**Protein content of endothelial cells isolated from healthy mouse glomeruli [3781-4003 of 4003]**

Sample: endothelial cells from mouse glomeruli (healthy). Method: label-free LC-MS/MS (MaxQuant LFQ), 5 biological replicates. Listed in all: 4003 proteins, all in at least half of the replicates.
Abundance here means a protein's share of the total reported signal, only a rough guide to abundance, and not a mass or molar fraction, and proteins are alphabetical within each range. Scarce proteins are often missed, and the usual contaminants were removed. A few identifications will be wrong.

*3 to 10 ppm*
- 9930111J21Rik2 RIKEN cDNA 9930111J21 gene 2 [Q5SVP2]
- Abcc3 ATP-binding cassette sub-family C member 3 [B2RX12]
- Actr8 Actin-related protein 8 [Q8R2S9]
- Aifm2 Ferroptosis suppressor protein 1 [Q8BUE4]
- Akr1c14 3-alpha-hydroxysteroid dehydrogenase type 1 [Q91WT7]
- Alg1 Chitobiosyldiphosphodolichol beta-mannosyltransferase [Q921Q3]
- Als2cl ALS2 C-terminal-like protein [Q60I26]
- Ampd2 AMP deaminase 2 [Q9DBT5]
- Ankle2 Ankyrin repeat and LEM domain-containing protein 2 [Q6P1H6]
- Ap1g2 AP-1 complex subunit gamma-like 2 [O88512]
- Ap3s2 AP-3 complex subunit sigma-2 [Q8BSZ2]
- Appl2 DCC-interacting protein 13-beta [Q8K3G9]
- Arb2a Cotranscriptional regulator ARB2A [Q3TNH5]
- Arfrp1 ADP-ribosylation factor-related protein 1 [Q8BXL7]
- Arhgap18 Rho GTPase-activating protein 18 [Q8K0Q5]
- Arhgef37 Rho guanine nucleotide exchange factor 37 [A1IGU4]
- Atad2 ATPase family AAA domain-containing protein 2 [G3X963]
- Atp7a Copper-transporting ATPase 1 [Q64430]
- Ca5b Carbonic anhydrase 5B, mitochondrial [Q9QZA0]
- Cactin Splicing factor Cactin [Q9CS00]
- Casc3 Protein CASC3 [Q8K3W3]
- Cc2d1a Coiled-coil and C2 domain-containing protein 1A [Q8K1A6]
- Cetn2/Cetn4 Centrin-2 [Q9R1K9]
- Chd8 Chromodomain-helicase-DNA-binding protein 8 [Q09XV5]
- Chid1 Chitinase domain-containing protein 1 [Q922Q9]
- Chlsn Cholesin [Q9CXL3]
- Clock Circadian locomoter output cycles protein kaput [O08785]
- Clptm1l Lipid scramblase CLPTM1L [Q8BXA5]
- Cmip C-Maf-inducing protein [Q9D486]
- Cnksr3 Connector enhancer of kinase suppressor of ras 3 [Q8BMA3]
- Cnot3 CCR4-NOT transcription complex subunit 3 [Q8K0V4]
- Cnot9 CCR4-NOT transcription complex subunit 9 [Q9JKY0]
- Col4a1 Collagen alpha-1(IV) chain [P02463]
- Commd8 COMM domain-containing protein 8 [Q9CZG3]
- Cryab Alpha-crystallin B chain [P23927]
- Csnk1g2/Csnk1g1 Casein kinase I isoform gamma-2 [Q8BVP5]
- D17h6s53e Uncharacterized protein C6orf47 homolog [Q9Z1R4]
- Daam2 Disheveled-associated activator of morphogenesis 2 [Q80U19]
- Dach1 Dachshund homolog 1 [Q9QYB2]
- Dctn6 Dynactin subunit 6 [Q9WUB4]
- Ddah1 N(G),N(G)-dimethylarginine dimethylaminohydrolase 1 [Q9CWS0]
- Ddx56 Probable ATP-dependent RNA helicase DDX56 [Q9D0R4]
- Dhx8 ATP-dependent RNA helicase DHX8 [A2A4P0]
- Dpp9 Dipeptidyl peptidase 9 [Q8BVG4]
- Dtd2 D-aminoacyl-tRNA deacylase 2 [Q8BHA3]
- Eif2b2 Translation initiation factor eIF2B subunit beta [Q99LD9]
- Eri3 ERI1 exoribonuclease 3 [Q8C460]
- Fam136a Protein FAM136A [Q9CR98]
- Fbn1 Fibrillin-1 [Q61554]
- Fnbp4 Formin-binding protein 4 [Q6ZQ03]
- Fyttd1 UAP56-interacting factor [Q91Z49]
- Gatd1 Glutamine amidotransferase-like class 1 domain-containing protein 1 [Q8BFQ8]
- Gnpat Dihydroxyacetone phosphate acyltransferase [P98192]
- Gpatch8 G patch domain-containing protein 8 [A2A6A1]
- Gpkow G-patch domain and KOW motifs-containing protein [Q56A08]
- Grwd1 Glutamate-rich WD repeat-containing protein 1 [Q810D6]
- Heg1 Protein HEG homolog 1 [E9Q7X6]
- Hpf1 Histone PARylation factor 1 [Q8CFE2]
- Hyi Putative hydroxypyruvate isomerase [Q8R1F5]
- Hykk Hydroxylysine kinase [Q5U5V2]
- Ing1 Inhibitor of growth protein 1 [Q9QXV3]
- Irag2 Inositol 1,4,5-triphosphate receptor associated 2 [Q60664]
- Irf2bp1 Interferon regulatory factor 2-binding protein 1 [Q8R3Y8]
- Irf9 Interferon regulatory factor 9 [Q61179]
- Jade2 E3 ubiquitin-protein ligase Jade-2 [Q6ZQF7]
- Kifbp KIF-binding protein [Q6ZPU9]
- Krt18 Keratin, type I cytoskeletal 18 [P05784]
- Lcmt1 Leucine carboxyl methyltransferase 1 [A2RTH5]
- Lgals1 Galectin-1 [P16045]
- Lig3 DNA ligase 3 [P97386]
- Lyrm4 LYR motif-containing protein 4 [Q8K215]
- Mafg Transcription factor MafG [O54790]
- Map3k20 Mitogen-activated protein kinase kinase kinase 20 [Q9ESL4]
- Map3k3 Mitogen-activated protein kinase kinase kinase 3 [Q61084]
- Map3k6 Mitogen-activated protein kinase kinase kinase 6 [Q9WTR2]
- Mapkap1 Target of rapamycin complex 2 subunit MAPKAP1 [Q8BKH7]
- Mbnl2 Muscleblind-like protein 2 [Q8C181]
- Med14 Mediator of RNA polymerase II transcription subunit 14 [A2ABV5]
- Mib1 E3 ubiquitin-protein ligase MIB1 [Q80SY4]
- Micos13 MICOS complex subunit MIC13 [Q8R404]
- Mpv17 Mitochondrial inner membrane protein Mpv17 [P19258]
- Mrpl3 Large ribosomal subunit protein uL3m [Q99N95]
- Mrps31 Small ribosomal subunit protein mS31 [Q61733]
- Mrps6 Small ribosomal subunit protein bS6m [P58064]
- Msl1 Male-specific lethal 1 homolog [Q6PDM1]
- Mtmr1 Phosphatidylinositol-3-phosphate phosphatase MTMR1 [Q9Z2C4]
- Naglu Alpha-N-acetylglucosaminidase [O88325]
- Nars2 Asparaginyl-tRNA synthetase [Q8BGV0]
- Nat10 RNA cytidine acetyltransferase [Q8K224]
- Ncoa7 Nuclear receptor coactivator 7 [Q6DFV7]
- Nf1 Neurofibromin [Q04690]
- Nmnat1 Nicotinamide/nicotinic acid mononucleotide adenylyltransferase 1 [Q9EPA7]
- Notch1 Neurogenic locus notch homolog protein 1 [Q01705]
- Nsa2 Ribosome biogenesis protein NSA2 homolog [Q9CR47]
- Nt5c3b 7-methylguanosine phosphate-specific 5'-nucleotidase [Q3UFY7]
- Ovca2 Esterase OVCA2 [Q9D7E3]
- P2rx1 P2X purinoceptor 1 [P51576]
- P2ry1 P2Y purinoceptor 1 [P49650]
- Pcm1 Pericentriolar material 1 protein [Q9R0L6]
- Pdpk1 3-phosphoinositide-dependent protein kinase 1 [Q9Z2A0]
- Phf1 PHD finger protein 1 [Q9Z1B8]
- Pla2g4a Cytosolic phospholipase A2 [P47713]
- Plekha1 Pleckstrin homology domain-containing family A member 1 [Q8BUL6]
- Ppip5k2 Inositol hexakisphosphate and diphosphoinositol-pentakisphosphate kinase 2 [Q6ZQB6]
- Pptc7 Protein phosphatase PTC7 homolog [Q6NVE9]
- Prpf39 Pre-mRNA-processing factor 39 [Q8K2Z2]
- Psmg1 Proteasome assembly chaperone 1 [Q9JK23]
- Pten Phosphatidylinositol 3,4,5-trisphosphate 3-phosphatase and dual-specificity protein phosphatase PTEN [O08586]
- Q3U6N9 UPF0488 protein C8orf33 homolog
- Qsox2 Sulfhydryl oxidase 2 [Q3TMX7]
- Rab11a Ras-related protein Rab-11A [P62492]
- Rab24 Ras-related protein Rab-24 [P35290]
- Rab3c Ras-related protein Rab-3C [P62823]
- Rab3d Ras-related protein Rab-3D [P35276]
- Rbm42 RNA-binding protein 42 [Q91V81]
- Rdh13 Retinol dehydrogenase 13 [Q8CEE7]
- Rfc2 Replication factor C subunit 2 [Q9WUK4]
- Rhbdf2 Inactive rhomboid protein 2 [Q80WQ6]
- Rhoc Rho-related GTP-binding protein RhoC [Q62159]
- Rint1 RAD50-interacting protein 1 [Q8BZ36]
- Rrm1 Ribonucleoside-diphosphate reductase large subunit [P07742]
- Samd4b Protein Smaug homolog 2 [Q80XS6]
- Sap30bp SAP30-binding protein [Q02614]
- Sap30l Histone deacetylase complex subunit SAP30L [Q5SQF8]
- Sbno1 Protein strawberry notch homolog 1 [Q689Z5]
- Scfd2 Sec1 family domain-containing protein 2 [Q8BTY8]
- Sdhd Succinate dehydrogenase [ubiquinone] cytochrome b small subunit, mitochondrial [Q9CXV1]
- Setd2 Histone-lysine N-methyltransferase SETD2 [E9Q5F9]
- Sh3d19 SH3 domain-containing protein 19 [Q91X43]
- Slc37a4 Solute carrier family 37 (Glucose-6-phosphate transporter), member 4 [Q9D1F9]
- Soat1 Sterol O-acyltransferase 1 [Q61263]
- St3gal1 CMP-N-acetylneuraminate-beta-galactosamide-alpha-2,3-sialyltransferase 1 [P54751]
- Susd2 Sushi domain-containing protein 2 [Q9DBX3]
- Taf4 TATA-box binding protein associated factor 4 [E9QAP7]
- Tbc1d17 TBC1 domain family member 17 [Q8BYH7]
- Tbcc Tubulin-specific chaperone C [Q8VCN9]
- Tbl1xr1 F-box-like/WD repeat-containing protein TBL1XR1 [Q8BHJ5]
- Tmem120a Transmembrane protein 120A [Q8C1E7]
- Tprn Taperin [A2AI08]
- Trabd TraB domain-containing protein [Q99JY4]
- Tspan6 Tetraspanin-6 [O70401]
- Ttyh3 Protein tweety homolog 3 [Q6P5F7]
- Tubgcp3 Gamma-tubulin complex component 3 [P58854]
- Tyk2 Non-receptor tyrosine-protein kinase TYK2 [Q9R117]
- Ube2r2 Ubiquitin-conjugating enzyme E2 R2 [Q6ZWZ2]
- Ubr3 E3 ubiquitin-protein ligase UBR3 [Q5U430]
- Umps Uridine 5'-monophosphate synthase [P13439]
- Uqcc2 Ubiquinol-cytochrome c reductase complex assembly factor 2 [Q9CQY6]
- Usf2 Upstream stimulatory factor 2 [Q64705]
- Utp11 Probable U3 small nucleolar RNA-associated protein 11 [Q9CZJ1]
- Vangl2 Vang-like protein 2 [Q91ZD4]
- Vps39 Vam6/Vps39-like protein [Q8R5L3]
- Wars2 Tryptophan--tRNA ligase, mitochondrial [Q9CYK1]
- Yeats4 YEATS domain-containing protein 4 [Q9CR11]
- Zfx Zinc finger X-chromosomal protein [P17012]

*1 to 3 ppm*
- Aatf Protein AATF [Q9JKX4]
- Akr1b7 Aldo-keto reductase family 1 member B7 [P21300]
- Arl6 ADP-ribosylation factor-like protein 6 [O88848]
- Atp6ap1 V-type proton ATPase subunit S1 [Q9R1Q9]
- Bsdc1 BSD domain-containing protein 1 [Q80Y55]
- Calb1 Calbindin [P12658]
- Casp7 Caspase-7 [P97864]
- Cbx6 Chromobox protein homolog 6 [Q9DBY5]
- Ccpg1 Cell cycle progression protein 1 [Q640L3]
- Cdk12 Cyclin-dependent kinase 12 [Q14AX6]
- Cnot7 CCR4-NOT transcription complex subunit 7 [Q60809]
- Cwc25 Pre-mRNA-splicing factor CWC25 homolog [Q9DBF7]
- Dcaf1 DDB1- and CUL4-associated factor 1 [Q80TR8]
- Dtymk Thymidylate kinase [P97930]
- Fbxo7 F-box only protein 7 [Q3U7U3]
- Fxyd5 FXYD domain-containing ion transport regulator 5 [P97808]
- Galc Galactocerebrosidase [P54818]
- Gemin5 Gem-associated protein 5 [Q8BX17]
- Ipo8 Importin-8 [Q7TMY7]
- Kdm6a Lysine-specific demethylase 6A [O70546]
- Letmd1 LETM1 domain-containing protein 1 [Q924L1]
- Man1a2 Mannosyl-oligosaccharide 1,2-alpha-mannosidase IB [P39098]
- Mif Macrophage migration inhibitory factor [P34884]
- Mrpl44 Large ribosomal subunit protein mL44 [Q9CY73]
- Mrpl49 Large ribosomal subunit protein mL49 [Q9CQ40]
- Mrpl58 Large ribosomal subunit protein mL62 [Q8R035]
- Mtmr3/Mtmr4 Phosphatidylinositol-3,5-bisphosphate 3-phosphatase MTMR3 [Q8K296]
- Myd88 Myeloid differentiation primary response protein MyD88 [P22366]
- Ncbp2as2 Ncbp2 antisense 2 (head to head) [A0A0J9YTR2]
- Nfat5 Nuclear factor of activated T-cells 5 [Q9WV30]
- Nudt14 Uridine diphosphate glucose pyrophosphatase NUDT14 [Q9D142]
- Pbdc1 Protein PBDC1 [Q9D0B6]
- Pex19 Peroxisomal biogenesis factor 19 [Q8VCI5]
- Pgap1 GPI inositol-deacylase [Q3UUQ7]
- Phf8 Histone lysine demethylase PHF8 [Q80TJ7]
- Pkp2 Plakophilin-2 [Q9CQ73]
- Plbd2 Putative phospholipase B-like 2 [Q3TCN2]
- Polr2j DNA-directed RNA polymerase II subunit RPB11 [O08740]
- Ppcs Phosphopantothenate--cysteine ligase [Q8VDG5]
- Ppil2 RING-type E3 ubiquitin-protein ligase PPIL2 [Q9D787]
- Prkg1 cGMP-dependent protein kinase 1 [P0C605]
- Pwp2 Periodic tryptophan protein 2 homolog [Q8BU03]
- Pycard Apoptosis-associated speck-like protein containing a CARD [Q9EPB4]
- Rapgef5 Rap guanine nucleotide exchange factor 5 [Q8C0Q9]
- Rhoj Rho-related GTP-binding protein RhoJ [Q9ER71]
- Rnf214 RING finger protein 214 [Q8BFU3]
- Rps19bp1 Active regulator of SIRT1 [Q8C6B9]
- Sacs Sacsin [Q9JLC8]
- Sec24a Protein transport protein Sec24A [Q3U2P1]
- Selenon Selenoprotein N [D3Z2R5]
- Sil1 Nucleotide exchange factor SIL1 [Q9EPK6]
- Slc12a7 Solute carrier family 12 member 7 [Q9WVL3]
- Slc25a40 Mitochondrial glutathione transporter SLC25A40 [Q8BGP6]
- Slc38a2 Sodium-coupled neutral amino acid symporter 2 [Q8CFE6]
- Snx13 Sorting nexin-13 [Q6PHS6]
- Spice1 Spindle and centriole-associated protein 1 [Q8C804]
- Spns2 Sphingosine-1-phosphate transporter SPNS2 [Q91VM4]
- Stab1 Stabilin-1 [Q8R4Y4]
- Tagln Transgelin [P37804]
- Tanc2 Protein TANC2 [A2A690]
- Tasor Protein TASOR [Q69ZR9]
- Tbc1d8b TBC1 domain family member 8B [A3KGB4]
- Tppp Tubulin polymerization-promoting protein [Q7TQD2]
- Tsen34 tRNA-splicing endonuclease subunit Sen34 [Q8BMZ5]
- Ubqln1 Ubiquilin-1 [Q8R317]
- Vgf Neurosecretory protein VGF [Q0VGU4]
- Wfs1 Wolframin [P56695]
- Yipf3 Protein YIPF3 [Q3UDR8]